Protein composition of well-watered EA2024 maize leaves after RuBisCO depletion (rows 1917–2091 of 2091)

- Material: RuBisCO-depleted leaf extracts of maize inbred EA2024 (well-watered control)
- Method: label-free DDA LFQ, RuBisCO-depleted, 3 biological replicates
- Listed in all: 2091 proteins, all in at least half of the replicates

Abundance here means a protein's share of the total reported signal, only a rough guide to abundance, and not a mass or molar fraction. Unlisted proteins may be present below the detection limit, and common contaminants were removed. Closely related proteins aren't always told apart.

| gene or accession | protein | share (ppm) | detected in |
| --- | --- | --- | --- |
| ZEAMMB73_Zm00001d042654 | Beta-galactosidase | 12 | 3/3 |
| A0A1D6L6C2 | Cytosolic purine 5-nucleotidase | 12 | 3/3 |
| B6SYU7 | Cox19-like CHCH family protein | 12 | 2/3 |
| sm2 | Glycosyltransferase | 12 | 2/3 |
| B6ST57 | DNA photolyase | 12 | 2/3 |
| B4FJD7 | GLABRA2 expression modulator | 12 | 2/3 |
| ZEAMMB73_Zm00001d025047 | APx3-Peroxisomal Ascorbate Peroxidase | 12 | 3/3 |
| A0A1D6E568 | AP-4 complex subunit mu | 12 | 2/3 |
| LOC100502438 | Alpha/beta-Hydrolases superfamily protein | 12 | 3/3 |
| C0P676 | SNF1-related protein kinase regulatory subunit gamma-1 | 12 | 2/3 |
| B4FPP1 | Thioredoxin family Trp26 | 12 | 3/3 |
| LOC100272657 | At4g15545-like C-terminal domain-containing protein | 12 | 2/3 |
| ZEAMMB73_Zm00001d003512 | Zeaxanthin epoxidase, chloroplastic | 12 | 3/3 |
| LOC100272649 | Purple acid phosphatase | 12 | 2/3 |
| B6T3D4 | Methionyl-tRNA synthetase | 12 | 2/3 |
| C0PFN4 | Glucose-6-phosphate 1-epimerase | 12 | 2/3 |
| LOC100282124 | Peroxidase | 12 | 2/3 |
| A0A1D6EJ56 | Ubiquitin-activating enzyme E1 2 | 12 | 3/3 |
| B4FRU4 | 26S proteasome non-ATPase regulatory subunit 4-like protein | 12 | 2/3 |
| C0HI50 | Ubiquitin carboxyl-terminal hydrolase | 12 | 3/3 |
| ZEAMMB73_Zm00001d009943 | Late embryogeneis abundant protein | 12 | 3/3 |
| LOC100283791 | Fiber protein Fb19 | 12 | 3/3 |
| ZEAMMB73_Zm00001d032224 | Dihydrolipoamide acetyltransferase component of pyruvate dehydrogenase complex | 12 | 3/3 |
| ZEAMMB73_Zm00001d045144 | Thylakoid assembly5 | 12 | 3/3 |
| PFP-ALPHA | Pyrophosphate--fructose 6-phosphate 1-phosphotransferase subunit alpha | 12 | 2/3 |
| A0A1D6LWQ3 | Ketose-bisphosphate aldolase class-II family protein | 11 | 2/3 |
| ZEAMMB73_Zm00001d046322 | Putative FAD-binding Berberine family protein | 11 | 2/3 |
| B6T3U2 | CUE domain containing protein | 11 | 2/3 |
| LOC100276178 | DUF3082 domain-containing protein | 11 | 3/3 |
| ZEAMMB73_Zm00001d018366 | Embryo defective17 | 11 | 2/3 |
| ZEAMMB73_Zm00001d034853 | Uncharacterized protein | 11 | 2/3 |
| ZEAMMB73_Zm00001d052458 | Putative calcium-binding protein CML50 | 11 | 2/3 |
| ZEAMMB73_Zm00001d008394 | Thylakoid lumenal 17.9 kDa protein chloroplastic | 11 | 2/3 |
| C0P4Q2 | Aldehyde dehydrogenase3 | 11 | 2/3 |
| LOC100283442 | Glucan endo-1,3-beta-glucosidase A6 | 11 | 2/3 |
| A0A1D6L8E2 | Cytochrome b-c1 complex subunit 7 | 11 | 2/3 |
| ZEAMMB73_Zm00001d039273 | SOUL heme-binding family protein | 11 | 2/3 |
| ZEAMMB73_Zm00001d026671 | Cox19-like CHCH family protein | 11 | 2/3 |
| LOC100286323 | Acetyltransferase, GNAT family protein | 11 | 2/3 |
| B6TYE1 | Myosin-like protein | 11 | 2/3 |
| LOC100272259 | Chaperonin CPN60-like 2 mitochondrial | 11 | 2/3 |
| A0A1D6JW86 | Guanine-nucleotide-exchange protein | 11 | 2/3 |
| LOC100502442 | Calmodulin-7 | 11 | 2/3 |
| LOX11 | Lipoxygenase | 11 | 2/3 |
| B6TLY3 | ATP-dependent RNA helicase dhh1 | 11 | 2/3 |
| ZEAMMB73_Zm00001d016072 | 50S ribosomal protein L21 chloroplastic | 11 | 2/3 |
| A0A1D6G970 | Protein kinase family protein with ARM repeat domain | 11 | 3/3 |
| C4J0P7 | Cytochrome c1 1 heme protein mitochondrial | 11 | 2/3 |
| ZEAMMB73_Zm00001d050610 | Nuclear transport factor 2 (NTF2) family protein with RNA binding (RRM-RBD-RNP motifs) domain | 10 | 2/3 |
| ZEAMMB73_Zm00001d003671 | Phospholipase C | 10 | 2/3 |
| LOC100192719 | Sm-like protein LSM6A | 10 | 2/3 |
| cox2 | Cytochrome c oxidase subunit 2 | 10 | 2/3 |
| LOC100382295 | UTP--glucose-1-phosphate uridylyltransferase | 10 | 2/3 |
| EFTS | Elongation factor Ts, mitochondrial | 10 | 2/3 |
| C4J6C7 | Nucleic acid-binding OB-fold-like protein | 9.9 | 3/3 |
| A0A1D6P2Z4 | NAD(P)-binding Rossmann-fold superfamily protein | 9.9 | 2/3 |
| ZEAMMB73_Zm00001d052928 | Protein WVD2-like 4 | 9.9 | 2/3 |
| ZEAMMB73_Zm00001d016411 | ADP,ATP carrier protein | 9.9 | 2/3 |
| A0A1D6QT46 | 26S proteasome non-ATPase regulatory subunit 2 homolog A | 9.8 | 3/3 |
| ZEAMMB73_Zm00001d018529 | DUF6817 domain-containing protein | 9.8 | 2/3 |
| MMT1 | Methionine S-methyltransferase | 9.8 | 3/3 |
| ZEAMMB73_Zm00001d029604 | Peroxidase | 9.6 | 2/3 |
| C0PFX0 | Glucose-6-phosphate 1-dehydrogenase | 9.5 | 2/3 |
| ZEAMMB73_Zm00001d047910 | V-type proton ATPase subunit a | 9.5 | 2/3 |
| TIP2-2 | Aquaporin TIP2-2 | 9.5 | 2/3 |
| B4FM64 | ADP-ribosylation factor 3 | 9.5 | 2/3 |
| ZEAMMB73_Zm00001d014366 | L-ascorbate oxidase | 9.5 | 2/3 |
| LOC541991 | Glutathione transferase6 | 9.4 | 2/3 |
| A0A096SZL3 | DNAJ heat shock N-terminal domain-containing protein | 9.4 | 3/3 |
| A0A1D6M5T3 | Peptidylprolyl isomerase | 9.4 | 2/3 |
| ZEAMMB73_Zm00001d035637 | Mitochondrial ATP synthase 6 kDa subunit | 9.3 | 2/3 |
| ZEAMMB73_Zm00001d028915 | Chloroplast protein HCF243 | 9.3 | 2/3 |
| LOC100281909 | Cortical cell-delineating protein | 9.3 | 2/3 |
| LOC100280533 | PVR3-like protein | 9.2 | 2/3 |
| A0A1D6K902 | Pyruvate kinase | 9.2 | 3/3 |
| B6SJC8 | 60S ribosomal protein L18 | 9.1 | 2/3 |
| LTP3 | Non-specific lipid-transfer protein | 9.1 | 2/3 |
| C4IYC2 | U6 snRNA-associated Sm-like protein LSm4 | 9 | 2/3 |
| A0A1D6MTX5 | ABC transporter F family member 1 | 9 | 3/3 |
| C0P6T4 | Uncharacterized protein | 9 | 2/3 |
| A0A1D6I8E4 | Plasma membrane | 8.9 | 2/3 |
| ZEAMMB73_Zm00001d046468 | Coatomer subunit beta-3 | 8.9 | 2/3 |
| ITPK1 | Inositol-tetrakisphosphate 1-kinase 1 | 8.9 | 2/3 |
| LOC100283455 | Mu-crystallin | 8.9 | 2/3 |
| LOC100286112 | Structural molecule | 8.9 | 2/3 |
| A0A1D6K0U7 | L-Aspartase-like family protein | 8.8 | 2/3 |
| ZEAMMB73_Zm00001d033745 | Putative inactive receptor kinase | 8.8 | 2/3 |
| B4F8K3 | Naringenin2-oxoglutarate 3-dioxygenase | 8.8 | 2/3 |
| A0A1D6MHV8 | Eukaryotic translation initiation factor 3 subunit A | 8.8 | 2/3 |
| LOC100285963 | Peptide-N4-(N-acetyl-beta-glucosaminyl)asparagine amidase A protein | 8.8 | 2/3 |
| LOC100281623 | SPR1 | 8.8 | 2/3 |
| ZEAMMB73_Zm00001d007454 | Maf-like protein CV_0124 | 8.7 | 2/3 |
| A0A1D6IRG9 | Trigger factor-like protein TIG Chloroplastic | 8.7 | 2/3 |
| ZEAMMB73_Zm00001d047793 | ADP-ribosylation factor GTPase-activating protein AGD7 | 8.7 | 2/3 |
| K7U9T4 | YbaK/aminoacyl-tRNA synthetase-associated domain | 8.5 | 2/3 |
| A0A1D6JNY6 | 4-coumarate--CoA ligase-like 7 | 8.5 | 3/3 |
| ZEAMMB73_Zm00001d013319 | Endoglucanase | 8.5 | 2/3 |
| ZEAMMB73_Zm00001d050526 | Importin beta-like SAD2 | 8.3 | 3/3 |
| Sal1 | Superal1 | 8.3 | 3/3 |
| B4FBJ4 | DUF4057 domain-containing protein | 8.2 | 2/3 |
| B4FA19 | Cysteine desulfurase 1 chloroplastic | 8.2 | 2/3 |
| ZEAMMB73_Zm00001d053782 | Cytochrome P450 15 | 8.2 | 3/3 |
| B4FT82 | 26S proteasome non-ATPase regulatory subunit 7 homolog A | 8.2 | 2/3 |
| LOC100280535 | Thioredoxin-like protein 1 | 8.1 | 2/3 |
| ZEAMMB73_Zm00001d053776 | Succinate-semialdehyde dehydrogenase mitochondrial | 8.1 | 2/3 |
| B4FPA6 | DNA-directed RNA polymerases I, II, and III 17.1 kDa polypeptide | 8.1 | 2/3 |
| C4J411 | Imidazole glycerol phosphate synthase hisHF | 8.1 | 2/3 |
| ZEAMMB73_Zm00001d052797 | Phospho-2-dehydro-3-deoxyheptonate aldolase | 8 | 2/3 |
| B6TKI9 | Protein RAE1 | 8 | 2/3 |
| LOC100272560 | HXXXD-type acyl-transferase family protein | 8 | 3/3 |
| A0A1D6PF61 | Translocase of chloroplast | 7.9 | 2/3 |
| LOC100274456 | HIPL1 protein | 7.9 | 3/3 |
| A0A1D6MLT1 | Cytochrome P450 family 77 protein | 7.9 | 3/3 |
| LOC100276325 | Protein FAM136A | 7.8 | 2/3 |
| LOC100502523 | Geranylgeranyl pyrophosphate synthase1 | 7.8 | 2/3 |
| LOC100273498 | Omega-hydroxypalmitate O-feruloyl transferase | 7.7 | 2/3 |
| ZEAMMB73_Zm00001d011510 | Phosphoglycerate mutase family protein | 7.7 | 2/3 |
| B4FJ34 | DUF538 family protein | 7.7 | 2/3 |
| B4FBP3 | Signal recognition particle subunit SRP68 | 7.6 | 2/3 |
| C4JC33 | DCD (Development and Cell Death) domain protein | 7.6 | 2/3 |
| LOC541780 | Chaperone protein ClpB1 | 7.6 | 2/3 |
| LOC100284877 | Cysteine proteinases superfamily protein | 7.4 | 3/3 |
| LOC100191584 | Xyloglucan endotransglucosylase/hydrolase | 7.4 | 2/3 |
| GNAT32 | Acyl-CoA N-acyltransferase (NAT) superfamily protein | 7.4 | 2/3 |
| K7TSQ4 | Carboxypeptidase | 7.4 | 2/3 |
| LOC100279149 | Alanine aminotransferase10 | 7.3 | 3/3 |
| A0A1D6GCV7 | Protein EXPORTIN 1A | 7.2 | 2/3 |
| ZEAMMB73_Zm00001d013417 | Exportin-2 | 7.2 | 2/3 |
| B6SGQ1 | Serine/threonine protein phosphatase 2A regulatory subunit | 7.2 | 3/3 |
| B6TDB5 | 17.4 kDa class I heat shock protein 3 | 7.2 | 2/3 |
| GRF10 | GRF-interacting factor 10 | 7.2 | 2/3 |
| K7WFK7 | LisH and RanBPM domains containing protein | 7.1 | 2/3 |
| ZEAMMB73_Zm00001d008238 | Histidine biosynthesis protein hisIE | 7.1 | 3/3 |
| ZEAMMB73_Zm00001d014977 | Brahma1 | 7.1 | 2/3 |
| LOC100285982 | LSM7-like | 7 | 2/3 |
| ZEAMMB73_Zm00001d009950 | Heat shock 70 kDa protein 14 | 6.9 | 3/3 |
| LOC100382206 | Beta-amylase | 6.9 | 2/3 |
| B4FTM3 | (DL)-glycerol-3-phosphatase 2 | 6.9 | 2/3 |
| A0A1D6LSW1 | ATP/GTP-binding protein family | 6.8 | 3/3 |
| A0A1D6DYR7 | Autophagy-related protein | 6.8 | 2/3 |
| ZEAMMB73_Zm00001d022085 | UDP-arabinopyranose mutase 3 | 6.7 | 2/3 |
| ZEAMMB73_Zm00001d013551 | Glycine-rich protein | 6.7 | 3/3 |
| LOC542088 | Aspartyl protease APCB1 | 6.7 | 2/3 |
| LOC100274120 | Purple acid phosphatase | 6.5 | 2/3 |
| C0HIY4 | ADP-ribosylation factor-like A1A | 6.5 | 2/3 |
| B4FYG9 | Betaine aldehyde dehydrogenase 2 mitochondrial | 6.4 | 2/3 |
| A0A1D6LSE0 | Transducin/WD40 repeat-like superfamily protein | 6.4 | 2/3 |
| A0A1D6NUG4 | AP-1 complex subunit gamma-1 | 6.2 | 2/3 |
| ZEAMMB73_Zm00001d002139 | Transferase | 6.2 | 2/3 |
| ZEAMMB73_Zm00001d052873 | SWIB complex BAF60b domain-containing protein | 6.2 | 2/3 |
| C0PAK6 | Nuclear pore complex protein NUP62 | 6.1 | 3/3 |
| C0P9S2 | Heterogeneous nuclear ribonucleoprotein 1 | 6 | 2/3 |
| LOC107403162 | Nonspecific lipid-transfer protein | 5.8 | 2/3 |
| ZEAMMB73_Zm00001d053978 | Alpha/beta-Hydrolases superfamily protein | 5.7 | 2/3 |
| ZEAMMB73_Zm00001d044880 | GLABRA2 expression modulator | 5.7 | 2/3 |
| ZEAMMB73_Zm00001d049789 | Auxin-responsive family protein | 5.6 | 2/3 |
| ZEAMMB73_Zm00001d041746 | Pinoresinol reductase 2 | 5.5 | 2/3 |
| WIP1 | Bowman-Birk type wound-induced proteinase inhibitor WIP1 | 5.5 | 2/3 |
| LOC100282096 | Eukaryotic translation initiation factor 2 beta subunit | 5.4 | 2/3 |
| ZEAMMB73_Zm00001d053094 | Purple acid phosphatase 3 | 5.3 | 2/3 |
| A0A1D6L853 | Vesicle-associated membrane protein 722 | 5.1 | 2/3 |
| B4FI21 | ARM repeat superfamily protein | 5.1 | 2/3 |
| ZEAMMB73_Zm00001d029809 | DUF3783 domain protein | 5 | 2/3 |
| ZEAMMB73_Zm00001d039142 | Solanesyl diphosphate synthase 2 chloroplastic | 4.9 | 2/3 |
| LOC103504713 | NAD(P)-binding Rossmann-fold superfamily protein | 4.8 | 2/3 |
| B6SSU0 | NADP-dependent oxidoreductase P2 | 4.6 | 2/3 |
| LOC100283031 | 3-ketoacyl-CoA synthase | 4.5 | 2/3 |
| ZEAMMB73_Zm00001d009987 | Ubiquinone biosynthesis protein ubiB | 4.4 | 2/3 |
| A0A1D6FA60 | Phosphatidylinositol 345-trisphosphate 3-phosphatase and protein-tyrosine-phosphatase PTEN2A | 4.3 | 2/3 |
| C4IZ74 | Polyadenylate-binding protein 3 | 4 | 3/3 |
| ZEAMMB73_Zm00001d011900 | RNA-binding protein BRN1 | 3.8 | 2/3 |
| ZEAMMB73_Zm00001d010172 | Fructose-16-bisphosphatase cytosolic | 3.5 | 2/3 |
| A0A1D6NSK5 | Putative DUF1296 domain containing family protein | 3.5 | 2/3 |
| A0A1D6J6W2 | Ubiquitin interaction motif-containing protein | 3 | 2/3 |
| Orphan313 | Orphans transcription factor | 2.8 | 2/3 |